**Salmo salar lmnb1 (Lamin-B1)**

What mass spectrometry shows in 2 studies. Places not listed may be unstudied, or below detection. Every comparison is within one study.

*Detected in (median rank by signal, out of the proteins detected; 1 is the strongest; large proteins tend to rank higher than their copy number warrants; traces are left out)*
  pituitary gland: rank 400 of 9400 (1 study)
  cerebellum: rank 520 of 9300 (1 study)
  skin mucus: rank 490 of 860 (1 study)
  telencephalon: rank 2000 of 9700 (1 study)
  optic tectum: rank 2000 of 9400 (1 study)
  medulla oblongata: rank 2500 of 9100 (1 study)